## ramB, HTH-type transcriptional regulator RamB in Mycobacterium tuberculosis

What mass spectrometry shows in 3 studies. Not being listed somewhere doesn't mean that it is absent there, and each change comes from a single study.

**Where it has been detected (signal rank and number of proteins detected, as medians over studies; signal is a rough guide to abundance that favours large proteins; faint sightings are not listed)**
* cultured cells  rank 1600 of 2500 (1 study)

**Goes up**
* cell pellets of Mycobacterium tuberculosis cultures; streptomycin and telaprevir vs streptomycin alone: 1.6x (n=3)

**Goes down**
* cell lysate of Mycobacterium tuberculosis clinical isolate S169 cultures; acid stress pH 4.5 vs pH 6.5: 2.5x (n=3)